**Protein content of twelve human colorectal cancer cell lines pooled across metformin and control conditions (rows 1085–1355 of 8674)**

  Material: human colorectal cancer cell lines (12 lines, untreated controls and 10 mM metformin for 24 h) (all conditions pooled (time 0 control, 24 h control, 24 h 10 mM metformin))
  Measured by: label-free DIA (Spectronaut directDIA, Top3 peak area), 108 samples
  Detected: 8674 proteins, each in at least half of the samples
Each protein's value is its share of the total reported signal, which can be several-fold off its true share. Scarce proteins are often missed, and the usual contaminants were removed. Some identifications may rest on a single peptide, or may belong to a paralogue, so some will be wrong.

1085. PFKM ATP-dependent 6-phosphofructokinase, muscle type  0.016%
1086. ETFA Electron transfer flavoprotein subunit alpha, mitochondrial  0.016%
1087. WDR18 WD repeat-containing protein 18  0.016%
1088. PLOD3 Multifunctional procollagen lysine hydroxylase and glycosyltransferase LH3  0.015%
1089. RAB6B Ras-related protein Rab-6B  0.015%
1090. TTLL12 Tubulin--tyrosine ligase-like protein 12  0.015%
1091. DARS2 Aspartate--tRNA ligase, mitochondrial  0.015%
1092. DAP3 Small ribosomal subunit protein mS29  0.015%
1093. DDAH1 N(G),N(G)-dimethylarginine dimethylaminohydrolase 1  0.015%
1094. CILK1 Serine/threonine-protein kinase ICK  0.015%, found in 106 of 108
1095. FKBP9 Peptidyl-prolyl cis-trans isomerase FKBP9  0.015%
1096. GLOD4 Glyoxalase domain-containing protein 4  0.015%
1097. DNAJC8 DnaJ homolog subfamily C member 8  0.015%
1098. PDLIM1 PDZ and LIM domain protein 1  0.015%, found in 100 of 108
1099. MISP Mitotic interactor and substrate of PLK1  0.015%, found in 98 of 108
1100. NDUFAF2 NADH dehydrogenase [ubiquinone] 1 alpha subcomplex assembly factor 2  0.015%
1101. TUBG2 Tubulin gamma-2 chain  0.015%
1102. IGF2BP3 Insulin-like growth factor 2 mRNA-binding protein 3  0.015%
1103. FBXL6 F-box/LRR-repeat protein 6  0.015%, found in 105 of 108
1104. ABHD11 sn-1-specific diacylglycerol lipase ABHD11  0.015%
1105. PREP Prolyl endopeptidase  0.015%
1106. CSDE1 Cold shock domain-containing protein E1  0.015%
1107. CAPN2 Calpain-2 catalytic subunit  0.015%
1108. MOB1B/MOB1A MOB kinase activator 1B  0.015%
1109. PAIP1 Polyadenylate-binding protein-interacting protein 1  0.015%
1110. LAMA2 Laminin subunit alpha-2  0.015%
1111. CD9 CD9 antigen  0.015%
1112. DENR Density-regulated protein  0.015%
1113. MGST1 Microsomal glutathione S-transferase 1  0.015%
1114. OXSR1 Serine/threonine-protein kinase OSR1  0.015%
1115. CHMP4B Charged multivesicular body protein 4b  0.015%
1116. PDLIM5 PDZ and LIM domain protein 5  0.015%
1117. ERH Enhancer of rudimentary homolog  0.015%
1118. ERP29 Endoplasmic reticulum resident protein 29  0.015%
1119. HLA-A HLA class I histocompatibility antigen, A alpha chain  0.015%
1120. EIF3L Eukaryotic translation initiation factor 3 subunit L  0.015%
1121. PAWR PRKC apoptosis WT1 regulator protein  0.015%
1122. HERC6 Probable E3 ubiquitin-protein ligase HERC6  0.015%
1123. PPME1 Protein phosphatase methylesterase 1  0.015%
1124. EIF3J Eukaryotic translation initiation factor 3 subunit J  0.015%
1125. EIF4EBP1 Eukaryotic translation initiation factor 4E-binding protein 1  0.015%
1126. MTREX Exosome RNA helicase MTR4  0.015%
1127. HDAC7 Histone deacetylase 7  0.015%
1128. FXR2 RNA-binding protein FXR2  0.015%
1129. GFUS GDP-L-fucose synthase  0.015%
1130. CDH17 Cadherin-17  0.015%
1131. LSM12 Protein LSM12  0.015%
1132. AIP AH receptor-interacting protein  0.015%
1133. GDA Guanine deaminase  0.015%
1134. PPM1G Protein phosphatase 1G  0.015%
1135. KEAP1 Kelch-like ECH-associated protein 1  0.015%
1136. CDK11B Cyclin-dependent kinase 11B  0.015%
1137. PLEKHG3 Pleckstrin homology domain-containing family G member 3  0.015%
1138. GIPC1 PDZ domain-containing protein GIPC1  0.015%
1139. COX5B Cytochrome c oxidase subunit 5B, mitochondrial  0.015%
1140. DCTN2 Dynactin subunit 2  0.015%
1141. RAB14 Ras-related protein Rab-14  0.015%
1142. MLEC Malectin  0.015%
1143. PARP1 Poly [ADP-ribose] polymerase 1  0.015%
1144. PTBP3 Polypyrimidine tract-binding protein 3  0.015%
1145. ALYREF THO complex subunit 4  0.015%
1146. GPS1 COP9 signalosome complex subunit 1  0.015%
1147. GTF2F1 General transcription factor IIF subunit 1  0.015%
1148. PSMF1 Proteasome inhibitor PI31 subunit  0.015%
1149. MRPL19 Large ribosomal subunit protein bL19m  0.015%
1150. SP140L Nuclear body protein SP140-like protein  0.015%
1151. BSG Basigin  0.015%
1152. TPD52 Tumor protein D52  0.015%
1153. DOP1B Protein DOP1B  0.015%
1154. AP1G1 AP-1 complex subunit gamma-1  0.015%
1155. HEATR1 HEAT repeat-containing protein 1  0.015%
1156. ATG3 Ubiquitin-like-conjugating enzyme ATG3  0.015%
1157. MYLK Myosin light chain kinase, smooth muscle  0.015%
1158. SCARB2 Lysosome membrane protein 2  0.015%
1159. GTF2I General transcription factor II-I  0.015%
1160. KIFAP3 Kinesin-associated protein 3  0.015%
1161. CEP290 Centrosomal protein of 290 kDa  0.015%
1162. UGP2 UTP--glucose-1-phosphate uridylyltransferase  0.015%
1163. TBCB Tubulin-folding cofactor B  0.014%
1164. CD2BP2 CD2 antigen cytoplasmic tail-binding protein 2  0.014%
1165. GALNT6 Polypeptide N-acetylgalactosaminyltransferase 6  0.014%, found in 107 of 108
1166. DPP4 Dipeptidyl peptidase 4  0.014%, found in 98 of 108
1167. ATP5F1C ATP synthase F(1) complex subunit gamma, mitochondrial  0.014%
1168. LCP1 Plastin-2  0.014%
1169. PYM1 Partner of Y14 and mago  0.014%
1170. TJP2 Tight junction protein 2  0.014%
1171. PRPS2 Ribose-phosphate pyrophosphokinase 2  0.014%
1172. CPSF7 Cleavage and polyadenylation specificity factor subunit 7  0.014%
1173. GRSF1 G-rich sequence factor 1  0.014%
1174. TWF1 Twinfilin-1  0.014%
1175. SLC7A5 Large neutral amino acids transporter small subunit 1  0.014%
1176. ATP5MK ATP synthase F(0) complex subunit k, mitochondrial  0.014%
1177. RTKN Rhotekin  0.014%
1178. ABCE1 ATP-binding cassette sub-family E member 1  0.014%
1179. ATP5F1E/ATP5F1EP2 ATP synthase F(1) complex subunit epsilon, mitochondrial  0.014%
1180. TRA2A Transformer-2 protein homolog alpha  0.014%
1181. SMAP Small acidic protein  0.014%
1182. RAB18 Ras-related protein Rab-18  0.014%
1183. CMBL Carboxymethylenebutenolidase homolog  0.014%
1184. AP3S1 AP-3 complex subunit sigma-1  0.014%
1185. PTTG1IP Pituitary tumor-transforming gene 1 protein-interacting protein  0.014%
1186. RPL34 Large ribosomal subunit protein eL34  0.014%
1187. SLC25A22 Mitochondrial glutamate carrier 1  0.014%
1188. PNP Purine nucleoside phosphorylase  0.014%
1189. SELENBP1 Methanethiol oxidase  0.014%, found in 93 of 108
1190. EML4 Echinoderm microtubule-associated protein-like 4  0.014%
1191. COPG2 Coatomer subunit gamma-2  0.014%
1192. TXNDC12 Thioredoxin domain-containing protein 12  0.014%
1193. PRKAR2A cAMP-dependent protein kinase type II-alpha regulatory subunit  0.014%
1194. MTA2 Metastasis-associated protein MTA2  0.014%
1195. TOMM70 Mitochondrial import receptor subunit TOM70  0.014%
1196. CAPG Macrophage-capping protein  0.014%, found in 105 of 108
1197. UCHL5 Ubiquitin carboxyl-terminal hydrolase isozyme L5  0.014%
1198. PLS3 Plastin-3  0.014%
1199. CYB5R3 NADH-cytochrome b5 reductase 3  0.014%
1200. SEC23IP SEC23-interacting protein  0.014%
1201. DHCR7 7-dehydrocholesterol reductase  0.014%
1202. DDX27 Probable ATP-dependent RNA helicase DDX27  0.014%
1203. SEC61A2 Protein transport protein Sec61 subunit alpha isoform 2  0.014%
1204. TUBB2A Tubulin beta-2A chain  0.014%
1205. SLC44A1 Choline transporter-like protein 1  0.014%
1206. SERPINB8 Serpin B8  0.014%
1207. PSPH Phosphoserine phosphatase  0.014%
1208. PCK2 Phosphoenolpyruvate carboxykinase [GTP], mitochondrial  0.014%
1209. DNAJB11 DnaJ homolog subfamily B member 11  0.014%
1210. SYPL1 Synaptophysin-like protein 1  0.014%
1211. ATP6V1A V-type proton ATPase catalytic subunit A  0.014%
1212. NUDT21 Cleavage and polyadenylation specificity factor subunit 5  0.014%
1213. C4BPA C4b-binding protein alpha chain  0.014%
1214. RANBP2 E3 SUMO-protein ligase RanBP2  0.014%
1215. CTPS1 CTP synthase 1  0.014%
1216. ACO1 Cytoplasmic aconitate hydratase  0.014%
1217. COPE Coatomer subunit epsilon  0.014%
1218. GLRX3 Glutaredoxin-3  0.014%
1219. RAD23A UV excision repair protein RAD23 homolog A  0.014%
1220. SEC23A Protein transport protein Sec23A  0.014%
1221. INPP5D Phosphatidylinositol 3,4,5-trisphosphate 5-phosphatase 1  0.014%
1222. SLC3A2 Amino acid transporter heavy chain SLC3A2  0.014%
1223. SLIT2 Slit homolog 2 protein  0.014%
1224. GNS N-acetylglucosamine-6-sulfatase  0.014%
1225. DDX23 Probable ATP-dependent RNA helicase DDX23  0.014%
1226. FOXK1 Forkhead box protein K1  0.014%
1227. PPP2CA Serine/threonine-protein phosphatase 2A catalytic subunit alpha isoform  0.014%
1228. CKB Creatine kinase B-type  0.014%, found in 93 of 108
1229. AKR1C2 Aldo-keto reductase family 1 member C2  0.013%
1230. CLUH Clustered mitochondria protein homolog  0.013%
1231. UBFD1 Ubiquitin domain-containing protein UBFD1  0.013%
1232. ETNK1 Ethanolamine kinase 1  0.013%
1233. IDE Insulin-degrading enzyme  0.013%
1234. LRRC47 Leucine-rich repeat-containing protein 47  0.013%
1235. NOD1 Nucleotide-binding oligomerization domain-containing protein 1  0.013%
1236. VPS52 Vacuolar protein sorting-associated protein 52 homolog  0.013%
1237. SMC1A Structural maintenance of chromosomes protein 1A  0.013%
1238. ANXA6 Annexin A6  0.013%
1239. AP2S1 AP-2 complex subunit sigma  0.013%
1240. CHERP Calcium homeostasis endoplasmic reticulum protein  0.013%
1241. CCDC12 Coiled-coil domain-containing protein 12  0.013%
1242. NDUFV2 NADH dehydrogenase [ubiquinone] flavoprotein 2, mitochondrial  0.013%
1243. DNPEP Aspartyl aminopeptidase  0.013%
1244. DYNC1LI2 Cytoplasmic dynein 1 light intermediate chain 2  0.013%
1245. DDX18 ATP-dependent RNA helicase DDX18  0.013%
1246. CIAPIN1 Anamorsin  0.013%
1247. GPX1 Glutathione peroxidase 1  0.013%
1248. CDK1 Cyclin-dependent kinase 1  0.013%
1249. EIF3I Eukaryotic translation initiation factor 3 subunit I  0.013%
1250. NDUFV1 NADH dehydrogenase [ubiquinone] flavoprotein 1, mitochondrial  0.013%
1251. ACTR1A Alpha-centractin  0.013%
1252. RRBP1 Ribosome-binding protein 1  0.013%
1253. AP3B1 AP-3 complex subunit beta-1  0.013%
1254. IWS1 Protein IWS1 homolog  0.013%
1255. HSPA14 Heat shock 70 kDa protein 14  0.013%
1256. VPS33A Vacuolar protein sorting-associated protein 33A  0.013%
1257. ZC3H15 Zinc finger CCCH domain-containing protein 15  0.013%
1258. CKAP4 Cytoskeleton-associated protein 4  0.013%
1259. RAE1 mRNA export factor RAE1  0.013%
1260. ECHS1 Enoyl-CoA hydratase, mitochondrial  0.013%
1261. CHD4 Chromodomain-helicase-DNA-binding protein 4  0.013%
1262. MYO1C Unconventional myosin-Ic  0.013%
1263. RTRAF RNA transcription, translation and transport factor protein  0.013%
1264. PAXX Protein PAXX  0.013%
1265. RPS29 Small ribosomal subunit protein uS14  0.013%
1266. GAR1 H/ACA ribonucleoprotein complex subunit 1  0.013%
1267. KSR1 Kinase suppressor of Ras 1  0.013%, found in 107 of 108
1268. UBE2I SUMO-conjugating enzyme UBC9  0.013%
1269. TRIM65 E3 ubiquitin-protein ligase TRIM65  0.013%
1270. XPO5 Exportin-5  0.013%
1271. ANXA13 Annexin A13  0.013%
1272. DAD1 Dolichyl-diphosphooligosaccharide--protein glycosyltransferase subunit DAD1  0.013%
1273. PLCH2 1-phosphatidylinositol 4,5-bisphosphate phosphodiesterase eta-2  0.013%, found in 96 of 108
1274. UBAP2L Ubiquitin-associated protein 2-like  0.013%
1275. CRKL Crk-like protein  0.013%
1276. GMDS GDP-mannose 4,6 dehydratase  0.013%
1277. IGF2BP1 Insulin-like growth factor 2 mRNA-binding protein 1  0.013%
1278. NHP2 H/ACA ribonucleoprotein complex subunit 2  0.013%
1279. AKR7A2 Aflatoxin B1 aldehyde reductase member 2  0.013%
1280. CHCHD3 MICOS complex subunit MIC19  0.013%
1281. RRP9 U3 small nucleolar RNA-interacting protein 2  0.013%
1282. CHML Rab proteins geranylgeranyltransferase component A 2  0.013%, found in 106 of 108
1283. DBNL Drebrin-like protein  0.013%
1284. AK3 GTP:AMP phosphotransferase AK3, mitochondrial  0.013%
1285. DNAJC7 DnaJ homolog subfamily C member 7  0.013%
1286. ABHD14B Putative protein-lysine deacylase ABHD14B  0.013%
1287. SRSF5 Serine/arginine-rich splicing factor 5  0.013%
1288. CHMP2A Charged multivesicular body protein 2a  0.013%
1289. MRRF Ribosome-recycling factor, mitochondrial  0.013%
1290. VTA1 Vacuolar protein sorting-associated protein VTA1 homolog  0.013%
1291. CWC15 Spliceosome-associated protein CWC15 homolog  0.013%
1292. CNOT1 CCR4-NOT transcription complex subunit 1  0.013%
1293. SLIT1 Slit homolog 1 protein  0.013%
1294. AGFG1 Arf-GAP domain and FG repeat-containing protein 1  0.013%
1295. MGST3 Glutathione S-transferase 3, mitochondrial  0.013%
1296. EIF2AK2 Interferon-induced, double-stranded RNA-activated protein kinase  0.013%
1297. MB21D2 Nucleotidyltransferase MB21D2  0.013%
1298. SLC25A11 Mitochondrial 2-oxoglutarate/malate carrier protein  0.013%
1299. SNW1 SNW domain-containing protein 1  0.013%
1300. NAA15 N-alpha-acetyltransferase 15, NatA auxiliary subunit  0.013%
1301. ITGB1 Integrin beta-1  0.013%
1302. ZNF74 Zinc finger protein 74  0.013%, found in 87 of 108
1303. LGALS1 Galectin-1  0.013%, found in 104 of 108
1304. EIF4A2 Eukaryotic initiation factor 4A-II  0.013%
1305. STK24 Serine/threonine-protein kinase 24  0.013%
1306. MAP2K1 Dual specificity mitogen-activated protein kinase kinase 1  0.013%
1307. RFC4 Replication factor C subunit 4  0.013%
1308. SEC22B Vesicle-trafficking protein SEC22b  0.013%
1309. PUS1 Pseudouridylate synthase 1 homolog  0.013%
1310. GRB2 Growth factor receptor-bound protein 2  0.013%
1311. ROMO1 Reactive oxygen species modulator 1  0.013%
1312. ACTL6A Actin-like protein 6A  0.013%
1313. RHEB GTP-binding protein Rheb  0.013%
1314. PPP2R2A Serine/threonine-protein phosphatase 2A 55 kDa regulatory subunit B alpha isoform  0.013%
1315. CD47 Leukocyte surface antigen CD47  0.013%
1316. ATP6V0D1 V-type proton ATPase subunit d 1  0.013%
1317. ASPH Aspartyl/asparaginyl beta-hydroxylase  0.013%
1318. MRPS27 Small ribosomal subunit protein mS27  0.013%
1319. REXO2 Oligoribonuclease, mitochondrial  0.013%
1320. FHL2 Four and a half LIM domains protein 2  0.012%
1321. PRKRA Interferon-inducible double-stranded RNA-dependent protein kinase activator A  0.012%
1322. TPP2 Tripeptidyl-peptidase 2  0.012%
1323. TPR Nucleoprotein TPR  0.012%
1324. TM9SF4 Transmembrane 9 superfamily member 4  0.012%
1325. ELF2 ETS-related transcription factor Elf-2  0.012%
1326. SMC3 Structural maintenance of chromosomes protein 3  0.012%
1327. SLC25A6 ADP/ATP translocase 3  0.012%
1328. HUWE1 E3 ubiquitin-protein ligase HUWE1  0.012%
1329. NUP153 Nuclear pore complex protein Nup153  0.012%
1330. SLC35B2 Adenosine 3'-phospho 5'-phosphosulfate transporter 1  0.012%
1331. CTSZ Cathepsin Z  0.012%
1332. RBM3 RNA-binding protein 3  0.012%
1333. UBQLN1 Ubiquilin-1  0.012%
1334. DKC1 H/ACA ribonucleoprotein complex subunit DKC1  0.012%
1335. DYNLL1 Dynein light chain 1, cytoplasmic  0.012%
1336. EHD1 EH domain-containing protein 1  0.012%
1337. OIP5 Protein Mis18-beta  0.012%, found in 97 of 108
1338. PGRMC2 Membrane-associated progesterone receptor component 2  0.012%
1339. TAGLN2 Transgelin-2  0.012%
1340. MYBBP1A Myb-binding protein 1A  0.012%
1341. RTN4 Reticulon-4  0.012%
1342. GTF2F2 General transcription factor IIF subunit 2  0.012%
1343. AKR1C1 Aldo-keto reductase family 1 member C1  0.012%, found in 100 of 108
1344. HMGN1 Non-histone chromosomal protein HMG-14  0.012%
1345. CHLSN Protein cholesin  0.012%
1346. VAPA Vesicle-associated membrane protein-associated protein A  0.012%
1347. CARHSP1 Calcium-regulated heat-stable protein 1  0.012%
1348. EBP 3-beta-hydroxysteroid-Delta(8),Delta(7)-isomerase  0.012%
1349. POLR2E DNA-directed RNA polymerases I, II, and III subunit RPABC1  0.012%
1350. CD46 Membrane cofactor protein  0.012%
1351. PAPSS1 Bifunctional 3'-phosphoadenosine 5'-phosphosulfate synthase 1  0.012%
1352. NELFE Negative elongation factor E  0.012%
1353. GMPR2 GMP reductase 2  0.012%
1354. USP10 Ubiquitin carboxyl-terminal hydrolase 10  0.012%
1355. CNP 2',3'-cyclic-nucleotide 3'-phosphodiesterase  0.012%